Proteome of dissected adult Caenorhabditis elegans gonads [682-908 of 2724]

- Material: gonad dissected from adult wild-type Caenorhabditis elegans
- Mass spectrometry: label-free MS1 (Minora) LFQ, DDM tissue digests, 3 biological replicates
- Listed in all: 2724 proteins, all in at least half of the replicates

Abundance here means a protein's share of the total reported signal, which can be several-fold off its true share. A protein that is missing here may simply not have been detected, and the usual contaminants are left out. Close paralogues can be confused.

symbol	protein	share (%)	seen in
dnc-2	Probable dynactin subunit 2	0.015	3/3
ran-2	Ran GTPase-activating protein 2	0.015	3/3
ZK1127.4	Protein BCCIP homolog	0.015	3/3
tcer-1	WW domain-containing protein	0.015	3/3
C14C10.5	Proteasome activator complex subunit 4	0.015	3/3
sucl-2	Succinate--CoA ligase	0.015	3/3
spg-7	AFG3-like protein spg-7	0.015	3/3
nars-1	Asparagine--tRNA ligase, cytoplasmic	0.015	3/3
ostb-1	Dolichyl-diphosphooligosaccharide--protein glycosyltransferase 48 kDa subunit	0.015	3/3
C27B7.5	CCHC-type domain-containing protein	0.015	3/3
mlc-5	Myosin-2 essential light chain	0.015	3/3
copg-1	Probable coatomer subunit gamma	0.015	3/3
CELE_F44E5.1	ATP synthase subunit e, mitochondrial	0.015	3/3
emb-4	AAA_12 domain-containing protein	0.015	3/3
stl-1	Stomatin-like protein stl-1	0.015	3/3
dss-1	Probable 26S proteasome complex subunit dss-1	0.015	3/3
xnd-1	X chromosome NonDisjunction factor	0.015	3/3
CELE_Y57A10A.27	Armadillo repeat-containing protein 4	0.015	3/3
mca-3	Calcium-transporting ATPase	0.015	3/3
ftn-2	Ferritin	0.015	3/3
CELE_Y94H6A.5	RNA helicase	0.015	3/3
dnpp-1	Aspartyl aminopeptidase	0.015	3/3
CELE_T02H6.1	WD_REPEATS_REGION domain-containing protein	0.015	3/3
abcf-3	ABC transporter, class F	0.015	3/3
sftb-1	SF3b1 domain-containing protein	0.015	3/3
pqn-53	Prion-like-(Q/N-rich)-domain-bearing protein	0.015	3/3
CELE_Y54F10AM.5	NADH dehydrogenase [ubiquinone] 1 alpha subcomplex subunit 8	0.014	3/3
ima-3	Importin subunit alpha-3	0.014	3/3
dpt-1	Dipeptidyl peptidase 3	0.014	3/3
mek-5	KH domain-containing protein	0.014	3/3
ndua-12	Probable NADH dehydrogenase [ubiquinone] 1 alpha subcomplex subunit 12	0.014	3/3
nol-16	Nucleolar protein 16	0.014	3/3
srpa-72	Signal recognition particle subunit SRP72	0.014	3/3
spd-5	Spindle-defective protein 5	0.014	3/3
cpn-1	CPN-1	0.014	3/3
nud-1	CS domain-containing protein	0.014	3/3
ccf-1	CCR4-NOT transcription complex subunit 7	0.014	3/3
C02B10.4	RRM domain-containing protein	0.014	3/3
CELE_F58B3.4	NUC153 domain-containing protein	0.014	3/3
CELE_Y53G8AR.6	SAP domain-containing protein	0.014	3/3
kin-3	Casein kinase II subunit alpha	0.014	3/3
usp-5	Ubiquitin carboxyl-terminal hydrolase	0.014	3/3
dpyd-1	Dihydropyrimidine dehydrogenase [NADP(+)]	0.014	2/3
eif-3.F	Eukaryotic translation initiation factor 3 subunit F	0.014	3/3
CELE_F21D5.1	Phosphoacetylglucosamine mutase	0.014	3/3
lsm-3	U6 snRNA-associated Sm-like protein LSm3	0.014	3/3
C27H6.8	MYG1 protein C27H6.8	0.014	3/3
eif-6	Eukaryotic translation initiation factor 6	0.014	3/3
prp-6	Pre-mRNA-processing factor 6	0.014	3/3
wdr-12	Ribosome biogenesis protein WDR12 homolog	0.014	3/3
pfd-5	Probable prefoldin subunit 5	0.014	3/3
moma-1	MICOS complex subunit MIC27	0.013	3/3
K12H4.7	Putative serine protease K12H4.7	0.013	3/3
ZK673.2	Probable adenylate kinase isoenzyme ZK673.2	0.013	3/3
C34B2.8	NADH dehydrogenase [ubiquinone] 1 alpha subcomplex subunit 13	0.013	3/3
rpoa-1	DNA-directed RNA polymerase subunit	0.013	3/3
unc-15	Paramyosin	0.013	3/3
czw-1	Centromere/kinetochore protein zw10 homolog	0.013	3/3
srrt-1	Serrate RNA effector molecule homolog	0.013	3/3
CELE_F49D11.10	WD_REPEATS_REGION domain-containing protein	0.013	3/3
gmps-1	Probable GMP synthase [glutamine-hydrolyzing]	0.013	3/3
tomm-70	Mitochondrial import receptor subunit tomm-70	0.013	3/3
C05D11.1	Uncharacterized protein C05D11.1	0.013	3/3
C36A4.4	Probable UDP-N-acetylglucosamine pyrophosphorylase	0.013	3/3
clic-1	Clathrin light chain	0.013	3/3
CELE_Y41D4B.11	DUF1014-domain-containing protein	0.013	3/3
lonp-1	Lon protease homolog, mitochondrial	0.013	3/3
asna-1	ATPase asna-1	0.013	3/3
nfs-1	cysteine desulfurase	0.013	3/3
CELE_F13H8.2	Utp12 domain-containing protein	0.013	3/3
cap-1	F-actin-capping protein subunit alpha	0.013	3/3
CELE_ZK792.5	Nucleolar protein 9	0.013	3/3
fkb-1	peptidylprolyl isomerase	0.013	3/3
nova-1	KH domain-containing protein	0.013	3/3
ife-1	Eukaryotic translation initiation factor 4E-1	0.013	3/3
usp-14	Ubiquitin carboxyl-terminal hydrolase 14	0.013	3/3
gpx-2	Glutathione peroxidase 2	0.013	3/3
grd-5	Ground-like domain-containing protein	0.013	2/3
CELE_T08G11.1	Vacuolar protein sorting-associated protein 13	0.013	3/3
retr-1	Retrotransposon-like protein 1	0.012	3/3
pfd-2	Prefoldin subunit 2	0.012	3/3
ppm-2	Probable protein phosphatase 2C T23F11.1	0.012	3/3
pfd-6	Probable prefoldin subunit 6	0.012	3/3
C16A3.5	NADH dehydrogenase [ubiquinone] 1 beta subcomplex subunit 9	0.012	3/3
vha-11	V-type proton ATPase subunit C	0.012	3/3
mrps-30	Mitochondrial Ribosomal Protein, Small	0.012	3/3
mlc-4	Myosin regulatory light chain	0.012	3/3
CELE_F10E7.5	Ribosome assembly factor mrt4	0.012	3/3
CELE_F54C9.9	Protein KRI1 homolog	0.012	3/3
ran-4	Probable nuclear transport factor 2	0.012	3/3
ntl-3	NOT2_3_5 domain-containing protein	0.012	3/3
C29F7.3	UMP-CMP kinase 1	0.012	2/3
npp-15	Nuclear pore complex protein 15	0.012	3/3
lec-9	Galectin	0.012	3/3
syp-4	Synaptonemal complex protein 4	0.012	3/3
mlc-3	Myosin, essential light chain	0.012	3/3
spcs-3	Signal peptidase complex subunit 3	0.012	3/3
mig-6	Papilin	0.012	3/3
ech-7	Enoyl-CoA Hydratase	0.012	3/3
rsp-6	Probable splicing factor, arginine/serine-rich 6	0.012	3/3
dhs-12	DeHydrogenases, Short chain	0.012	3/3
C37C3.2	Eukaryotic translation initiation factor 5	0.012	3/3
F54A3.5	MICOS complex subunit Mic10	0.012	3/3
rrp-1	Ribosomal RNA processing protein 1 homolog	0.012	3/3
CELE_Y47G6A.22	DeHydrogenases, Short chain	0.012	3/3
ndub-7	NADH dehydrogenase [ubiquinone] 1 beta subcomplex subunit 7	0.012	3/3
R53.4	Putative ATP synthase subunit f, mitochondrial	0.012	3/3
frm-1	Moesin/ezrin/radixin homolog 1	0.012	3/3
mtr-4	mRNA transport homolog 4	0.012	3/3
tin-44	Probable mitochondrial import inner membrane translocase subunit tin-44	0.012	3/3
math-33	Ubiquitin carboxyl-terminal hydrolase 7	0.012	3/3
sar-1	Small COPII coat GTPase SAR1	0.012	3/3
mrps-28	Mitochondrial Ribosomal Protein, Small	0.012	3/3
CELE_T06E6.1	WD repeat-containing protein 74	0.012	3/3
snr-6	Probable small nuclear ribonucleoprotein E	0.012	3/3
nduf-5	NADH dehydrogenase [ubiquinone] iron-sulfur protein 5	0.012	3/3
fars-1	phenylalanine--tRNA ligase	0.012	3/3
CELE_F12E12.11	DeHydrogenases, Short chain	0.012	2/3
mex-1	Muscle EXcess	0.012	3/3
txl-1	ThioredoXin-Like	0.012	3/3
hars-1	Histidine--tRNA ligase	0.012	3/3
CELE_Y73E7A.1	HMG box domain-containing protein	0.012	3/3
gln-6	glutamine synthetase	0.012	3/3
K12H4.3	Ribosome biogenesis protein BRX1 homolog	0.012	3/3
chch-3	MICOS complex subunit MIC19	0.012	3/3
zig-11	Ig-like domain-containing protein	0.012	3/3
cat-4	GTP cyclohydrolase 1	0.012	2/3
dhs-28	SCP2 domain-containing protein	0.012	3/3
CELE_R05H5.3	Thioredoxin domain-containing protein	0.012	3/3
mtss-1	Single-stranded DNA-binding protein, mitochondrial	0.012	3/3
C06A6.4	N-acyl-aliphatic-L-amino acid amidohydrolase	0.012	3/3
mrps-26	Mitochondrial Ribosomal Protein, Small	0.012	3/3
yars-1	Tyrosine--tRNA ligase	0.011	3/3
C01B10.8	Methyltranfer_dom domain-containing protein	0.011	3/3
mrpl-28	39S ribosomal protein L28, mitochondrial	0.011	3/3
pfn-2	Profilin-2	0.011	3/3
sod-2	Superoxide dismutase [Mn] 1, mitochondrial	0.011	3/3
mcm-3	DNA replication licensing factor MCM3	0.011	3/3
mrps-31	Small ribosomal subunit protein mS31	0.011	3/3
gsp-2	Serine/threonine-protein phosphatase PP1-beta	0.011	3/3
T28D9.1	Uncharacterized protein T28D9.1	0.011	3/3
mrps-18C	Large ribosomal subunit protein uL3m	0.011	3/3
cey-1	CSD domain-containing protein	0.011	3/3
CELE_ZK550.3	Peptidase_M3 domain-containing protein	0.011	3/3
CELE_T05H10.1	Ubiquitin carboxyl-terminal hydrolase 47	0.011	3/3
adsl-1	Adenylosuccinate lyase	0.011	3/3
CELE_T28D6.6	OBG-type G domain-containing protein	0.011	3/3
T23D8.3	Protein LTV1 homolog	0.011	3/3
lsm-8	U6 snRNA-associated Sm-like protein LSm8	0.011	3/3
puf-3	PUM-HD domain-containing protein	0.011	3/3
his-4	Histone H2B 2	0.011	2/3
glrx-5	Glutaredoxin domain-containing protein	0.011	3/3
F40A3.3	Phosphatidylethanolamine-binding protein homolog F40A3.3	0.011	3/3
ipgm-1	2,3-bisphosphoglycerate-independent phosphoglycerate mutase	0.011	3/3
fubl-1	K Homology domain-containing protein	0.011	3/3
CELE_R02F2.7	Myb-binding protein 1A-like protein	0.011	3/3
gfat-2	glutamine--fructose-6-phosphate transaminase (isomerizing)	0.011	3/3
wdr-46	WD repeat-containing protein 46	0.011	3/3
spt-5	Transcription elongation factor SPT5	0.011	3/3
lec-2	Galectin	0.011	3/3
ttc-37	TeTratriCopeptide repeat domain protein related	0.011	3/3
eif-1	SUI1 domain-containing protein	0.011	3/3
CELE_F07E5.5	CCHC-type domain-containing protein	0.011	3/3
C37H5.5	Nucleolar complex protein 3 homolog	0.011	3/3
lpd-6	Brix domain-containing protein	0.011	3/3
tspo-1	TranSlocator PrOtein homolog	0.011	3/3
pro-1	Pre-rRNA-processing protein pro-1	0.011	3/3
mrps-5	Small ribosomal subunit protein uS5m	0.011	3/3
htz-1	Histone H2A.V	0.011	3/3
pro-2	Nucleolar complex protein 2 homolog	0.011	3/3
F49C12.11	Translation machinery-associated protein 7 homolog	0.011	3/3
rop-1	RNA-binding protein RO60	0.011	3/3
cec-5	Chromo domain-containing protein	0.011	3/3
him-3	HORMA domain-containing protein	0.011	3/3
glrx-3	Glutaredoxin 3	0.011	3/3
app-1	Xaa-Pro aminopeptidase app-1	0.011	3/3
srpa-68	Signal recognition particle subunit SRP68	0.01	3/3
CELE_Y49F6B.2	Fcf2 domain-containing protein	0.01	3/3
tba-1	Tubulin alpha chain	0.01	3/3
npp-1	Nup54 domain-containing protein	0.01	3/3
tost-1	Protein tost-1	0.01	3/3
act-5	Actin	0.01	3/3
CELE_F56B3.11	Mitochondrial import inner membrane translocase subunit Tim21	0.01	3/3
lin-53	Probable histone-binding protein lin-53	0.01	3/3
CELE_T13C2.6	EGF-like domain-containing protein	0.01	3/3
pdi-6	Protein disulfide-isomerase A6 homolog	0.01	3/3
hrde-1	Argonaute protein hrde-1	0.01	3/3
CELE_Y71H2AM.4	NADH dehydrogenase [ubiquinone] 1 subunit C2	0.01	3/3
C16C10.8	Uncharacterized protein C16C10.8	0.01	3/3
rde-12	DEAD-box ATP-dependent RNA helicase rde-12	0.01	3/3
hpo-40	Hypersensitive to pore-forming toxin protein 40	0.01	3/3
C18E9.4	NADH dehydrogenase [ubiquinone] 1 beta subcomplex subunit 3	0.01	3/3
CELE_F18C12.3	Serum response factor-binding protein 1	0.01	3/3
arf-1	ADP-ribosylation factor 1-like 2	0.01	3/3
F53E10.6	RRP15-like protein	0.01	3/3
dhs-14	DeHydrogenases, Short chain	0.01	3/3
hphd-1	Hydroxyacid-oxoacid transhydrogenase, mitochondrial	0.01	3/3
nol-6	Nucleolar protein 6	0.01	3/3
sftb-2	PSP domain-containing protein	0.01	3/3
tmed-4	GOLD domain-containing protein	0.01	3/3
chdp-1	Calponin homology domain-containing protein	0.01	3/3
F55F8.3	Periodic tryptophan protein 2 homolog	0.01	3/3
CELE_F33H2.6	TPR_REGION domain-containing protein	0.01	3/3
hmg-3	FACT complex subunit ssrp1-B	0.01	3/3
lec-4	Galectin	0.01	3/3
pbs-1	Proteasome subunit beta	0.01	3/3
tfg-1	Protein tfg-1	0.0099	3/3
adh-5	Alcohol dehydrogenase class-3	0.0099	3/3
rpb-5	DNA-directed RNA polymerases I, II, and III subunit RPABC1	0.0099	3/3
cuc-1	Copper chaperone	0.0099	3/3
ubc-20	E2 ubiquitin-conjugating enzyme	0.0099	3/3
alx-1	Apoptosis-linked gene 2-interacting protein X 1	0.0099	3/3
letm-1	LETM1 (Leucine zipper, EF-hand, TransMembrane mitochondrial protein) homolog	0.0098	3/3
B0001.2	Uncharacterized protein	0.0098	3/3
tag-267	Major sperm protein	0.0098	3/3
cyk-7	Cytokinesis defective protein 7	0.0098	3/3
CELE_F37C12.3	Acyl carrier protein	0.0098	3/3
T22D1.3	Inosine-5'-monophosphate dehydrogenase	0.0097	3/3
rpb-2	DNA-directed RNA polymerase II subunit RPB2	0.0097	3/3
cra-1	N-terminal acetyltransferase B complex subunit NAA25 homolog	0.0097	3/3
ldp-1	Lipid droplet localized protein	0.0097	3/3
mrpl-24	Large ribosomal subunit protein uL24m	0.0097	3/3
hcp-1	HoloCentric chromosome binding Protein	0.0096	3/3
CELE_K07E3.4	formate--tetrahydrofolate ligase	0.0096	3/3
C02D5.4	Glutathione S-transferase omega	0.0096	2/3
CELE_W04C9.2	MICOS complex subunit MIC13	0.0096	3/3
lotr-1	Lotus (LOTUS) and TudoR domain containing	0.0096	3/3